== Mus musculus Klhdc4, Kelch domain-containing protein 4 ==

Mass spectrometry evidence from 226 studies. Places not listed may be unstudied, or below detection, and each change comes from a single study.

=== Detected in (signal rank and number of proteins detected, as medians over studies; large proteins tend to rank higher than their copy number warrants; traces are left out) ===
  E0771 cells | rank 850 of 6000 (1 study)
  B16-F10 cells | rank 1000 of 7400 (1 study)
  activated CD4+ T cells | rank 970 of 4600 (2 studies, 760 to 1200)
  ML-1 cells | rank 1300 of 7000 (1 study)
  embryo head | rank 1500 of 7400 (1 study)
  lung adenocarcinoma cells | rank 1300 of 5500 (1 study)
  MutuDC cells | rank 1400 of 6400 (1 study)
  LM3 cells | rank 1400 of 5800 (1 study)
  Hepa 1-6 cells | rank 1800 of 7800 (1 study)
  BV-2 cells | rank 1600 of 6200 (3 studies, 1100 to 3000)
  BMA3.1A7 cells | rank 1500 of 5500 (1 study)
  anterior presomitic mesoderm | rank 1900 of 7500 (1 study)
  head | rank 1700 of 5800 (1 study)
  NSC-34 cells | rank 1800 of 6300 (1 study)
  posterior presomitic mesoderm | rank 1900 of 7400 (1 study)
  Th2 cells | rank 1900 of 7200 (2 studies, 1700 to 2200)
  blood progenitor cells | rank 2100 of 8300 (1 study)
  cytotoxic T cells | rank 1900 of 6700 (4 studies, 1400 to 3000)
  somites | rank 2000 of 7500 (1 study)
  MH22a cells | rank 1900 of 6300 (1 study)
  T-cell blasts | rank 1600 of 4100 (1 study)
  B16 cells | rank 1800 of 5600 (1 study)
  RAW264.7 cells | rank 1800 of 5300 (3 studies, 1400 to 2600)
  pre-B cells | rank 1400 of 3100 (1 study)
  embryo | rank 1900 of 5700 (1 study)
  MPC3 cells | rank 1300 of 2500 (1 study)
  CD8+ T cells | rank 2000 of 6600 (13 studies, middle half 1800 to 2600)
  lymph node T cells | rank 2100 of 7000 (1 study)
  pancreatic cancer organoids | rank 1900 of 5100 (1 study)
  Ba/F3 cells | rank 1900 of 4900 (3 studies, 1600 to 2300)
  J774A.1 cells | rank 2100 of 5900 (1 study)
  blastocyst | rank 2000 of 5100 (2 studies, 1900 to 2000)
  activated B cells | rank 2400 of 7800 (2 studies, 2000 to 2800)
  TtT/GF cells | rank 1200 of 2000 (1 study)
  muscle satellite cells | rank 1400 of 2700 (1 study)
  immortalized bone marrow-derived macrophages | rank 2000 of 5100 (3 studies, 1900 to 2200)
  IMG microglial cells | rank 2500 of 7700 (2 studies, 2100 to 2900)
  spinal cord macrophages | rank 2600 of 8400 (1 study)
  fibroblasts | rank 2600 of 7900 (1 study)
  small intestine | rank 2400 of 6900 (1 study)
  CLU177 cells | rank 1900 of 4100 (1 study)
  embryonic fibroblasts | rank 2400 of 6400 (19 studies, middle half 1800 to 2900)
  spinal cord neural stem cells | rank 2200 of 5400 (1 study)
  B cells | rank 2600 of 7200 (2 studies, 1400 to 3900)
  RAW264.7 cells (Mus musculus with Streptococcus suis) | rank 1700 of 2800 (1 study)
  skin fibroblasts | rank 2300 of 5400 (1 study)
  immortalized macrophages | rank 2200 of 4900 (1 study)
  MIN6 cells | rank 2900 of 8300 (1 study)
  γδT17 cells | rank 2500 of 6100 (1 study)
  tenocytes | rank 2500 of 6200 (1 study)
  Pfa1 cells | rank 2100 of 4100 (1 study)
  mammary tumor cells | rank 1700 of 2700 (1 study)
  cortical neurons | rank 2700 of 6900 (3 studies, 2700 to 4300)
  embryonic stem cells | rank 2300 of 5000 (23 studies, middle half 1700 to 2900)
  muscle stem cells | rank 2700 of 6900 (1 study)
  T cells | rank 2700 of 6800 (2 studies, 2100 to 3400)
  small cell lung cancer cells | rank 2600 of 5700 (1 study)
  activated splenocytes | rank 2400 of 5000 (1 study)
  induced regulatory T cells | rank 2100 of 3800 (1 study)
  Neuro-2a cells | rank 2900 of 7200 (2 studies, 1500 to 4400)
  natural killer cells | rank 2400 of 4600 (1 study)
  naive CD8+ T cells | rank 2300 of 4300 (1 study)
  brown adipose tissue | rank 3000 of 7000 (2 studies, 1300 to 4700)
  NCU10K cells | rank 2200 of 3600 (1 study)
  bone marrow inflammatory monocytes | rank 3000 of 6700 (1 study)
  CD4+ T cells | rank 3100 of 7100 (6 studies, 1800 to 3900)
  mast cells | rank 3000 of 6600 (1 study)
  lens | rank 2100 of 3200 (1 study)
  bone marrow monocytes | rank 2400 of 4100 (1 study)
  spinal cord stem cell cultures | rank 3300 of 7700 (1 study)
  colon epithelial cells | rank 3200 of 6800 (3 studies, 1700 to 3800)
  NIH-3T3 cells | rank 3000 of 6200 (2 studies, 2400 to 3600)
  liver | rank 3200 of 7100 (17 studies, middle half 2800 to 4600)
  Hoxb8 progenitor cells | rank 2700 of 4800 (1 study)
  N9 microglia | rank 3100 of 6300 (1 study)
  cancer-associated fibroblasts | rank 2900 of 5500 (1 study)
  AML cells | rank 2900 of 5600 (1 study)
  spermatogonia | rank 3000 of 5900 (2 studies, 2900 to 3100)
  cortical neurons (Mus musculus with West Nile virus) | rank 2700 of 4800 (1 study)
  C2C12 cells | rank 3400 of 7200 (1 study)
  brain | rank 3900 of 9400 (3 studies, 3600 to 5100)
  ovary | rank 3600 of 7900 (1 study)
  gastruloids | rank 2900 of 5000 (1 study)
  KPK cells | rank 2500 of 3700 (1 study)
  LLC cells | rank 3000 of 5500 (1 study)
  preCFU-E bone marrow progenitors | rank 2800 of 4400 (1 study)
  spermatocytes | rank 3600 of 7000 (1 study)
  bone marrow-derived macrophages | rank 3400 of 6300 (5 studies, 1600 to 4500)
  pluripotent stem cells | rank 3600 of 7000 (1 study)
  podocytes | rank 3800 of 7400 (1 study)
  kidney | rank 3600 of 6700 (4 studies, 2700 to 4000)
  AML12 cells | rank 2800 of 4100 (3 studies, 2500 to 3200)
  MEF cells | rank 3200 of 5100 (1 study)
  CGR8 cells | rank 3500 of 6000 (1 study)
  thymus | rank 4100 of 7900 (2 studies, 3300 to 4800)
  mIMCD-3 cells | rank 3300 of 5100 (2 studies, 2800 to 3800)
  embryonic cerebral cortex | rank 3600 of 6200 (2 studies, 3500 to 3800)
  Hoxb8-derived macrophages | rank 3400 of 5100 (2 studies, 3000 to 3800)
  cortical astrocytes | rank 3800 of 6500 (1 study)
  pancreas | rank 4100 of 7400 (2 studies, 4000 to 4200)
  lung | rank 4300 of 8000 (2 studies, 2400 to 6200)
  pericytes | rank 3400 of 5000 (1 study)
  primary myoblasts | rank 3800 of 6000 (1 study)
  spleen | rank 4400 of 7900 (6 studies, 3300 to 5700)
  iKras PDAC cells | rank 3500 of 5100 (1 study)
  primary neurons | rank 4800 of 9200 (1 study)
  pancreatic cancer cells | rank 4300 of 7100 (1 study)
  Th17 cells | rank 4000 of 6000 (1 study)
  hepatoma cells | rank 4800 of 8600 (1 study)
  colon | rank 4900 of 8800 (3 studies, 4400 to 6100)
  ileum | rank 4300 of 6100 (1 study)
  visceral adipose tissue | rank 5100 of 8700 (1 study)
  mammary xenograft tumor (Homo sapiens with Mus musculus) | rank 5200 of 8300 (1 study)
  subcutaneous adipose tissue | rank 5400 of 8700 (1 study)
  retina | rank 5000 of 7300 (1 study)
  pancreatic islets | rank 5600 of 8500 (2 studies)
  gonadal white adipocytes | rank 5300 of 7600 (1 study)
  testis | rank 6100 of 9500 (2 studies, 5600 to 6700)
  glomeruli | rank 6200 of 9700 (1 study)
  kidney glomerulus | rank 6000 of 8800 (1 study)

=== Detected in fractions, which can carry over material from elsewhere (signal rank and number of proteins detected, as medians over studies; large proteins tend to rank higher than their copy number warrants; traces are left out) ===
  bone marrow, cytoplasm | rank 1200 of 7300 (1 study)
  embryonic stem cells, nucleus | rank 1900 of 6700 (1 study)

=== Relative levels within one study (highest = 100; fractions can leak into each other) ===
  liver 100, kidney 90, brain 43
  blastocyst 100, morula 56, 8-cell embryo 37, 4-cell embryo 26, down to MII oocytes 7
  BV-2 cells 100, microglia 17, cultured microglia 15
  fractions of neural stem cells: cytosol 100, whole 65, nucleus 27

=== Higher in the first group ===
  LPS + IL-4 stimulation vs naive [primary B cells from mouse lymph nodes, activated in culture]: 17× (n=3)
  activated vs naive [primary B cells from mouse lymph nodes]: 11× (n=3)
  LPS and IL-4 (24 h) vs naive [CD19+ B cells sorted from lymph nodes of adult C57BL/6 mice]: 5.3× (n=3)
  anti-CD40 (40 h) vs naive [B cells purified from lymph nodes of adult C57BL/6 mice]: 3.9× (n=3)
  anti-CD40 + IL-4 (40 h) vs naive [B cells purified from lymph nodes of adult C57BL/6 mice]: 6.9× (n=3)
  anti-IgM (40 h) vs naive [B cells purified from lymph nodes of adult C57BL/6 mice]: 7.5× (n=3)
  anti-IgM + anti-CD40 (40 h) vs naive [B cells purified from lymph nodes of adult C57BL/6 mice]: 7.7× (n=3); this study has 2 more such comparisons
  blastocyst vs full-grown oocyte [blastocysts from C57BL/6J female x PWK/PhJ male mice, cultured in vitro from 8-cell embryos vs full-grown oocytes of C57BL/6J female mice]: quantified only in Blastocyst (n=2)
  Candida albicans infection (5 days) vs PBS injection [flow-sorted bone marrow neutrophils of adult mice]: 1.9× (n=3)
  CD3/CD28 stimulation for 48 h vs not stimulated, Foxk1 knockout [CD8+ T cells from wild-type mice]: 2.8× (n=4)
  48 h of epiblast-like cell induction vs untreated [mouse embryonic stem cells (E14TG2a) differentiated towards epiblast-like cells]: 1.9× (n=4)
  72 h of epiblast-like cell induction vs untreated [mouse embryonic stem cells (E14TG2a) differentiated towards epiblast-like cells]: 1.8× (n=4)
  epiblast-like stem cells (72 h) vs 2iL ground state [mouse E14Tg2a embryonic stem cells]: 2× (n=3)
  2iL to serum/LIF for 1 day vs 2iL [mouse E14Tg2a embryonic stem cells]: 1.5× (n=3)
  2iL to serum/LIF for 3 days vs 2iL [mouse E14Tg2a embryonic stem cells]: 2.3× (n=3)
  2iL to serum/LIF for 7 days vs 2iL [mouse E14Tg2a embryonic stem cells]: 2.2× (n=3)
  epiblast-like cells (48 h differentiation) vs naive embryonic stem cells, both wild type [epiblast-like cells differentiated for 48 h from mouse J1 embryonic stem cells vs naive mouse J1 embryonic stem cells cultured in 2i/LIF]: 1.6× (n=3)
  high-fat diet-induced obesity vs chow-fed control [inguinal white adipose tissue of adult male C57BL/6J mice]: 2.6× (n=5)
  HPRT1 DsiRNA lipid nanoparticles vs no lipid nanoparticles, wild type [liver of mice]: 5.6× (n=3)
  4 weeks vs 1 week of age [liver of C57BL/6J mice]: 2.2× (n=10)
  hepatocyte Tsc1 knockout with RagA GTP vs wild type [livers of adult female mice after 24 h fasting]: 1.4× (n=4)
  advanced NASH (fibrotic) vs normal [liver of mice]: 1.7× (n=8)
  hepatocyte-specific Atg7 knockout vs control [cytoplasmic fraction of livers from 3-month-old C57BL/6 mice]: 1.6×
  hepatocyte Atg7 knockout with p62 S351A vs control [cytoplasmic fraction of livers from 3-month-old C57BL/6 mice]: 1.6×
  Mettl9 knockout vs wild type [neural stem cells differentiated in culture from mouse E14 embryonic stem cells]: 1.6× (n=3)
  beta-cell Vps41 knockout vs floxed control [pancreatic islets of female mice]: 2.4× (n=3)

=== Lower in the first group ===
  Myc knockout vs control [splenic follicular B cells from mice, sorted and activated in culture with anti-IgM and IL-4 for 24 h]: 1.7× (n=3)
  rapamycin vs no rapamycin, both with anti-IgM + anti-CD40 + IL-4 [primary B cells from mouse lymph nodes, activated in culture]: 1.7× (n=3)
  MYCi361 vs untreated, both activated [primary B cells from mouse lymph nodes]: 1.7× (n=3)
  quizartinib (24 h) vs untreated [mouse Ba/F3 cells expressing FLT3-ITD with the insertion in the juxtamembrane domain]: 1.8× (n=4)
  quizartinib (24 h) vs untreated [mouse Ba/F3 cells expressing FLT3-ITD with the insertion in the tyrosine kinase domain]: 1.6× (n=4)
  4 weeks vs 1 week of age [brain of C57BL/6J mice]: 2.7× (n=9)
  CYLD-deficient vs wild-type, day 3 of reprogramming [mouse embryonic fibroblasts and early iPSC colonies during reprogramming with Yamanaka factors]: 2× (n=3)
  CYLD-deficient vs wild-type, day 4 of reprogramming [mouse embryonic fibroblasts and early iPSC colonies during reprogramming with Yamanaka factors]: 2.1× (n=3)
  mTOR inhibitor (48 h) vs untreated [mouse E14 embryonic stem cells]: 2× (n=3)
  96 h vs 0 h [mouse embryonic stem cell-derived gastruloids]: 1.5× (n=3)
  120 h vs 0 h [mouse embryonic stem cell-derived gastruloids]: 1.6× (n=3)
  day 4 neutrophils vs day 0 progenitors, control cells [neutrophils differentiated from mouse Hoxb8 cells for 4 days vs mouse Hoxb8 cell-derived progenitors, before differentiation]: 2.9× (n=3)
  p62 T352A knock-in vs p62 wild type, both with hepatocyte Atg7 knockout [cytoplasmic fraction of livers from 3-month-old C57BL/6 mice]: 1.6×
  IgE and IL-33 vs untreated [cultured primary mouse mast cells]: 1.7× (n=4)
  zygotene vs leptotene spermatocytes [sorted male germ cells from mouse testis]: 2.7× (n=3)
  fluvastatin pre-treatment vs none, both LPS + IL-4 in cholesterol-free medium [splenic B cells from adult C57BL/6J mice]: 1.6× (n=4)
  hypoxia vs normoxia, wild type [murine T cells]: 1.6× (n=4)

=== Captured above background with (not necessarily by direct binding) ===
  Malat1 fragment 11 pull-down vs control RNA pull-down [RNA pull-downs from nuclear extract of mouse NSC-34 cells]: 2.7× (n=2)

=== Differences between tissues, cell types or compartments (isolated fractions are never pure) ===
  MoVes vs small EVs [extracellular vesicles from mouse 4T1 breast cancer cells]: 1.9× lower (n=3)
  kidney vs brain [Mus musculus]: 2.1× higher (n=2)
  liver vs brain [Mus musculus]: 2.3× higher (n=2)
  liver vs brain [Mus musculus]: 1.5× higher (n=2)
  nucleus vs whole cell input [mouse neural stem cells]: 2.5× lower (n=4)
  nucleus vs cytosol [mouse neural stem cells]: 3.8× lower (n=4)
  exosomes vs parental cell lysate [Mus musculus T-cell blasts]: 9.3× lower (n=3)
  TIS vs parental cell lysate [Mus musculus T-cell blasts]: 15× lower (n=3)
  exosomes vs parental cell lysate [Mus musculus T-cell blasts]: 12× lower (n=3)

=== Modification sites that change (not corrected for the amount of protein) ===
  S412 phosphorylation (Q921I2): etoposide (0.5 µM, 4 h) vs untreated [mouse embryonic stem cells grown in SILAC medium]: 3.1× lower (n=2)
  S418 phosphorylation (Q921I2): HBSS starvation (1 h) vs fed DMEM, in ULK1-re-expressing cells [ULK1/ULK2 double knockout mouse embryonic fibroblasts]: 1.7× higher (n=5)
  S62 phosphorylation (Q921I2): Ybx1 shRNA knockdown vs non-targeting shRNA [mouse Ba/F3 pro-B cells expressing JAK2 V617F]: 1.8× lower (n=4)
  S62 phosphorylation (Q921I2): quizartinib (24 h) vs untreated [mouse Ba/F3 cells expressing FLT3-ITD with the insertion in the juxtamembrane domain]: 1.9× lower (n=4)